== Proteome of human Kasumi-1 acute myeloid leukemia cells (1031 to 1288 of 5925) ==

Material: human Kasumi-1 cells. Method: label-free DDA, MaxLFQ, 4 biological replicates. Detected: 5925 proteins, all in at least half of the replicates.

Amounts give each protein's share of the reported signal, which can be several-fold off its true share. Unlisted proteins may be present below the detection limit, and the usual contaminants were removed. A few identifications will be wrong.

rank,gene,name,share (ppm)
1031,CPNE1,Copine-1,180
1032,PCMT1,Protein-L-isoaspartate(D-aspartate) O-methyltransferase,180
1033,SLC25A24,Mitochondrial adenyl nucleotide antiporter SLC25A24,180
1034,TIAL1,Nucleolysin TIAR,180
1035,SNX3,Sorting nexin-3,180
1036,UMPS,Uridine 5'-monophosphate synthase,180
1037,RPL36AL,Ribosomal protein eL42-like,180
1038,SEC61B,Protein transport protein Sec61 subunit beta,180
1039,TUBA1A,Tubulin alpha-1A chain,180
1040,ACOT7,Cytosolic acyl coenzyme A thioester hydrolase,180
1041,MT-CO2,Cytochrome c oxidase subunit 2,180
1042,DNAJC7,DnaJ homolog subfamily C member 7,180
1043,HDHD5,Haloacid dehalogenase-like hydrolase domain-containing 5,180
1044,ETF1,Eukaryotic peptide chain release factor subunit 1,180
1045,MAN2C1,Alpha-mannosidase 2C1,180
1046,GEMIN5,Gem-associated protein 5,180
1047,GLS,"Glutaminase kidney isoform, mitochondrial",180
1048,ATP6V1B2,"V-type proton ATPase subunit B, brain isoform",180
1049,FUBP3,Far upstream element-binding protein 3,180
1050,EDF1,Endothelial differentiation-related factor 1,180
1051,TIMM50,Mitochondrial import inner membrane translocase subunit TIM50,180
1052,SERPINB6,Serpin B6,180
1053,LAMP2,Lysosome-associated membrane glycoprotein 2,180
1054,SLC16A1,Monocarboxylate transporter 1,180
1055,TCEA1,Transcription elongation factor A protein 1,170
1056,SNRPB/SNRPN,Small nuclear ribonucleoprotein-associated proteins B and B',170
1057,BOP1,Ribosome biogenesis protein BOP1,170
1058,RAB2A,Ras-related protein Rab-2A,170
1059,VBP1,Prefoldin subunit 3,170
1060,PITPNB,Phosphatidylinositol transfer protein beta isoform,170
1061,ACAD9,"Complex I assembly factor ACAD9, mitochondrial",170
1062,SEC63,Translocation protein SEC63 homolog,170
1063,RBM3,RNA-binding protein 3,170
1064,PPP6R1,Serine/threonine-protein phosphatase 6 regulatory subunit 1,170
1065,GPX7,Glutathione peroxidase 7,170
1066,BAG2,BAG family molecular chaperone regulator 2,170
1067,ARPC3,Actin-related protein 2/3 complex subunit 3,170
1068,SUPT6H,Transcription elongation factor SPT6,170
1069,APOE,Apolipoprotein E,170
1070,COX5B,"Cytochrome c oxidase subunit 5B, mitochondrial",170
1071,SSR1,Translocon-associated protein subunit alpha,170
1072,PHF5A,PHD finger-like domain-containing protein 5A,170
1073,IRF2BP2,Interferon regulatory factor 2-binding protein 2,170
1074,FXR1,RNA-binding protein FXR1,170
1075,TMEM43,Transmembrane protein 43,170
1076,MRE11,Double-strand break repair protein MRE11,170
1077,ACAT2,"Acetyl-CoA acetyltransferase, cytosolic",170
1078,SWAP70,Switch-associated protein 70,170
1079,CTNNA1,Catenin alpha-1,170
1080,MTHFD1L,"Monofunctional C1-tetrahydrofolate synthase, mitochondrial",170
1081,CMPK1,UMP-CMP kinase,170
1082,TMED9,Transmembrane emp24 domain-containing protein 9,170
1083,TXNRD1,"Thioredoxin reductase 1, cytoplasmic",170
1084,MAT2B,Methionine adenosyltransferase 2 subunit beta,170
1085,CSNK2A1/CSNK2A3,Casein kinase II subunit alpha,170
1086,RPA2,Replication protein A 32 kDa subunit,170
1087,CPSF1,Cleavage and polyadenylation specificity factor subunit 1,170
1088,NOC2L,Nucleolar complex protein 2 homolog,170
1089,RCN1,Reticulocalbin-1,170
1090,NUP214,Nuclear pore complex protein Nup214,170
1091,ACP1,Low molecular weight phosphotyrosine protein phosphatase,170
1092,PLOD1,"Procollagen-lysine,2-oxoglutarate 5-dioxygenase 1",170
1093,M6PR,Cation-dependent mannose-6-phosphate receptor,170
1094,EIF1,Eukaryotic translation initiation factor 1,170
1095,PSMB7,Proteasome subunit beta type-7,170
1096,CLINT1,Clathrin interactor 1,170
1097,NCKAP1L,Nck-associated protein 1-like,170
1098,OXSR1,Serine/threonine-protein kinase OSR1,170
1099,CIAPIN1,Anamorsin,170
1100,SRPRB,Signal recognition particle receptor subunit beta,170
1101,KIF11,Kinesin-like protein KIF11,170
1102,TUBG1/TUBG2,Tubulin gamma-1 chain,170
1103,DDX19A,ATP-dependent RNA helicase DDX19A,160
1104,ATAD1,Outer mitochondrial transmembrane helix translocase,160
1105,SUCLA2,"Succinate--CoA ligase [ADP-forming] subunit beta, mitochondrial",160
1106,RRS1,Ribosome biogenesis regulatory protein homolog,160
1107,ITPR2,"Inositol 1,4,5-trisphosphate-gated calcium channel ITPR2",160
1108,EBP,"3-beta-hydroxysteroid-Delta(8),Delta(7)-isomerase",160
1109,SNRPB2,U2 small nuclear ribonucleoprotein B'',160
1110,VPS29,Vacuolar protein sorting-associated protein 29,160
1111,CNP,"2',3'-cyclic-nucleotide 3'-phosphodiesterase",160
1112,POLDIP3,Polymerase delta-interacting protein 3,160
1113,WDR43,WD repeat-containing protein 43,160
1114,PPP6R3,Serine/threonine-protein phosphatase 6 regulatory subunit 3,160
1115,SORD,Sorbitol dehydrogenase,160
1116,SUCLG2,"Succinate--CoA ligase [GDP-forming] subunit beta, mitochondrial",160
1117,CUL4A,Cullin-4A,160
1118,ZC3H15,Zinc finger CCCH domain-containing protein 15,160
1119,CORO1C,Coronin-1C,160
1120,GBF1,Golgi-specific brefeldin A-resistance guanine nucleotide exchange factor 1,160
1121,SUMO1,Small ubiquitin-related modifier 1,160
1122,NUP133,Nuclear pore complex protein Nup133,160
1123,HARS1,"Histidine--tRNA ligase, cytoplasmic",160
1124,DBNL,Drebrin-like protein,160
1125,SMU1,WD40 repeat-containing protein SMU1,160
1126,DIS3,Exosome complex exonuclease RRP44,160
1127,ACTL6A,Actin-like protein 6A,160
1128,GRN,Progranulin,160
1129,ALDH7A1,Alpha-aminoadipic semialdehyde dehydrogenase,160
1130,PPT1,Palmitoyl-protein thioesterase 1,160
1131,CCDC47,PAT complex subunit CCDC47,160
1132,GUSB,Beta-glucuronidase,160
1133,UBE2O,(E3-independent) E2 ubiquitin-conjugating enzyme,160
1134,AHCYL1,S-adenosylhomocysteine hydrolase-like protein 1,160
1135,SEC24C,Protein transport protein Sec24C,160
1136,HAT1,Histone acetyltransferase type B catalytic subunit,160
1137,TARDBP,TAR DNA-binding protein 43,160
1138,UBE2K,Ubiquitin-conjugating enzyme E2 K,160
1139,SRRM1,Serine/arginine repetitive matrix protein 1,160
1140,VASP,Vasodilator-stimulated phosphoprotein,160
1141,DDAH1,"N(G),N(G)-dimethylarginine dimethylaminohydrolase 1",160
1142,NIPSNAP2,Protein NipSnap homolog 2,160
1143,PRPF4,U4/U6 small nuclear ribonucleoprotein Prp4,160
1144,LGALS9,Galectin-9,160
1145,CEBPZ,CCAAT/enhancer-binding protein zeta,160
1146,HEXA,Beta-hexosaminidase subunit alpha,160
1147,ATP5IF1,"ATPase inhibitor, mitochondrial",160
1148,NCBP1,Nuclear cap-binding protein subunit 1,160
1149,USP39,Ubiquitin carboxyl-terminal hydrolase 39,160
1150,ACOX1,Peroxisomal acyl-coenzyme A oxidase 1,160
1151,NT5C2,Cytosolic purine 5'-nucleotidase,160
1152,RBM12,RNA-binding protein 12,160
1153,H2AC21,Histone H2A type 2-B,160
1154,PPP5C,Serine/threonine-protein phosphatase 5,160
1155,MCCC2,"Methylcrotonoyl-CoA carboxylase beta chain, mitochondrial",160
1156,EHD1,EH domain-containing protein 1,150
1157,SMARCD2,SWI/SNF-related matrix-associated actin-dependent regulator of chromatin subfamily D member 2,150
1158,DDAH2,Putative hydrolase DDAH2,150
1159,MTHFD2,"Bifunctional methylenetetrahydrofolate dehydrogenase/cyclohydrolase, mitochondrial",150
1160,PM20D2,Xaa-Arg dipeptidase,150
1161,HMGB3,High mobility group protein B3,150
1162,NIFK,MKI67 FHA domain-interacting nucleolar phosphoprotein,150
1163,LPCAT2,Lysophosphatidylcholine acyltransferase 2,150
1164,YY1,Transcriptional repressor protein YY1,150
1165,DDX50,ATP-dependent RNA helicase DDX50,150
1166,CDV3,Protein CDV3 homolog,150
1167,SRPRA,Signal recognition particle receptor subunit alpha,150
1168,SEC13,Protein SEC13 homolog,150
1169,VAT1,Synaptic vesicle membrane protein VAT-1 homolog,150
1170,ALDH16A1,Aldehyde dehydrogenase family 16 member A1,150
1171,TSNAX,Translin-associated protein X,150
1172,SEC23IP,SEC23-interacting protein,150
1173,RPA1,Replication protein A 70 kDa DNA-binding subunit,150
1174,UTP20,Small subunit processome component 20 homolog,150
1175,OGT,UDP-N-acetylglucosamine--peptide N-acetylglucosaminyltransferase 110 kDa subunit,150
1176,ALDH9A1,4-trimethylaminobutyraldehyde dehydrogenase,150
1177,RAB5C,Ras-related protein Rab-5C,150
1178,SCRIB,Protein scribble homolog,150
1179,EPB41,Protein 4.1,150
1180,AP2B1,AP-2 complex subunit beta,150
1181,DOCK8,Dedicator of cytokinesis protein 8,150
1182,GLG1,Golgi apparatus protein 1,150
1183,KLC1,Kinesin light chain 1,150
1184,GALNT2,Polypeptide N-acetylgalactosaminyltransferase 2,150
1185,MCMBP,Mini-chromosome maintenance complex-binding protein,150
1186,CIRBP,Cold-inducible RNA-binding protein,150
1187,PLPBP,Pyridoxal phosphate homeostasis protein,150
1188,MTX1,Metaxin-1,150
1189,APMAP,Adipocyte plasma membrane-associated protein,150
1190,NMT1,Glycylpeptide N-tetradecanoyltransferase 1,150
1191,ERLIN1,Erlin-1,150
1192,CSK,Tyrosine-protein kinase CSK,150
1193,DYNC1LI1,Cytoplasmic dynein 1 light intermediate chain 1,150
1194,SEC16A,Protein transport protein Sec16A,150
1195,PSMD5,26S proteasome non-ATPase regulatory subunit 5,150
1196,NCLN,BOS complex subunit NCLN,150
1197,PSPC1,Paraspeckle component 1,150
1198,LIG1,DNA ligase 1,150
1199,FAM120A,Constitutive coactivator of PPAR-gamma-like protein 1,140
1200,TRIM4,E3 ubiquitin-protein ligase TRIM4,140
1201,SACM1L,Phosphatidylinositol-3-phosphatase SAC1,140
1202,SRP54,Signal recognition particle subunit SRP54,140
1203,ALDH4A1,"Delta-1-pyrroline-5-carboxylate dehydrogenase, mitochondrial",140
1204,NCAPG,Condensin complex subunit 3,140
1205,GET3,ATPase GET3,140
1206,FDPS,Farnesyl pyrophosphate synthase,140
1207,GMEB2,Glucocorticoid modulatory element-binding protein 2,140
1208,SMPDL3B,Acid sphingomyelinase-like phosphodiesterase 3b,140
1209,EMD,Emerin,140
1210,NAA10,N-alpha-acetyltransferase 10,140
1211,TXLNA,Alpha-taxilin,140
1212,RBM17,Splicing factor 45,140
1213,SMS,Spermine synthase,140
1214,EPS15,Epidermal growth factor receptor substrate 15,140
1215,SGTA,Small glutamine-rich tetratricopeptide repeat-containing protein alpha,140
1216,SF3B5,Splicing factor 3B subunit 5,140
1217,XPOT,Exportin-T,140
1218,KDM1A,Lysine-specific histone demethylase 1A,140
1219,ARF4,ADP-ribosylation factor 4,140
1220,ARHGAP4,Rho GTPase-activating protein 4,140
1221,DNAJC9,DnaJ homolog subfamily C member 9,140
1222,SNX1,Sorting nexin-1,140
1223,CHD1L,Chromodomain-helicase-DNA-binding protein 1-like,140
1224,HSPA4L,Heat shock 70 kDa protein 4L,140
1225,UBASH3B,Ubiquitin-associated and SH3 domain-containing protein B,140
1226,GTF2F2,General transcription factor IIF subunit 2,140
1227,IDE,Insulin-degrading enzyme,140
1228,PTPN6,Tyrosine-protein phosphatase non-receptor type 6,140
1229,S100A4,Protein S100-A4,140
1230,RPL37A,Ribosomal protein L37a,140
1231,GNB4,Guanine nucleotide-binding protein subunit beta-4,140
1232,LUC7L3,Luc7-like protein 3,140
1233,BASP1,Brain acid soluble protein 1,140
1234,UBXN7,UBX domain-containing protein 7,140
1235,RCSD1,CapZ-interacting protein,140
1236,GNL2,Nucleolar GTP-binding protein 2,140
1237,PGRMC1,Membrane-associated progesterone receptor component 1,140
1238,RO60,RNA-binding protein RO60,140
1239,ITPA,Inosine triphosphate pyrophosphatase,140
1240,MAGOHB/MAGOH,Protein mago nashi homolog 2,140
1241,CEP170,Centrosomal protein of 170 kDa,140
1242,TOMM5,Mitochondrial import receptor subunit TOM5 homolog,140
1243,PPIF,"Peptidyl-prolyl cis-trans isomerase F, mitochondrial",140
1244,ABHD10,"Palmitoyl-protein thioesterase ABHD10, mitochondrial",140
1245,BCAT2,"Branched-chain-amino-acid aminotransferase, mitochondrial",140
1246,ADNP,Activity-dependent neuroprotector homeobox protein,140
1247,ATP5MK,"ATP synthase F(0) complex subunit k, mitochondrial",140
1248,ACTR1B,Beta-centractin,140
1249,PNPO,Pyridoxine-5'-phosphate oxidase,140
1250,KIT,Mast/stem cell growth factor receptor Kit,140
1251,ACY1,Aminoacylase-1,140
1252,APP,Amyloid-beta precursor protein,140
1253,ZMYM3,Zinc finger MYM-type protein 3,140
1254,SH3BP1,SH3 domain-binding protein 1,140
1255,CSRP1,Cysteine and glycine-rich protein 1,130
1256,GRWD1,Glutamate-rich WD repeat-containing protein 1,130
1257,CUL1,Cullin-1,130
1258,AKR7A2,Aflatoxin B1 aldehyde reductase member 2,130
1259,KPNA1,Importin subunit alpha-5,130
1260,B2M,Beta-2-microglobulin,130
1261,PRPF31,U4/U6 small nuclear ribonucleoprotein Prp31,130
1262,DDX39A,ATP-dependent RNA helicase DDX39A,130
1263,P3H1,Prolyl 3-hydroxylase 1,130
1264,ATP2A3,Sarcoplasmic/endoplasmic reticulum calcium ATPase 3,130
1265,PSMD14,26S proteasome non-ATPase regulatory subunit 14,130
1266,USP9X,Ubiquitin carboxyl-terminal hydrolase 9X,130
1267,MBOAT7,Membrane-bound acylglycerophosphatidylinositol O-acyltransferase MBOAT7,130
1268,COPS2,COP9 signalosome complex subunit 2,130
1269,ARMC6,Armadillo repeat-containing protein 6,130
1270,PFDN2,Prefoldin subunit 2,130
1271,AP2A2,AP-2 complex subunit alpha-2,130
1272,LRRFIP1,Leucine-rich repeat flightless-interacting protein 1,130
1273,GFPT1,Glutamine--fructose-6-phosphate aminotransferase [isomerizing] 1,130
1274,AP3B1,AP-3 complex subunit beta-1,130
1275,LRRC40,Leucine-rich repeat-containing protein 40,130
1276,NKRF,NF-kappa-B-repressing factor,130
1277,CPOX,"Oxygen-dependent coproporphyrinogen-III oxidase, mitochondrial",130
1278,BID,BH3-interacting domain death agonist,130
1279,PTPN11,Tyrosine-protein phosphatase non-receptor type 11,130
1280,ATXN2L,Ataxin-2-like protein,130
1281,PUS1,Pseudouridylate synthase 1 homolog,130
1282,DBN1,Drebrin,130
1283,PCNP,PEST proteolytic signal-containing nuclear protein,130
1284,LRBA,Lipopolysaccharide-responsive and beige-like anchor protein,130
1285,SDHB,"Succinate dehydrogenase [ubiquinone] iron-sulfur subunit, mitochondrial",130
1286,GAPVD1,GTPase-activating protein and VPS9 domain-containing protein 1,130
1287,ACOT2,"Acyl-coenzyme A thioesterase 2, mitochondrial",130
1288,CCDC124,Coiled-coil domain-containing protein 124,130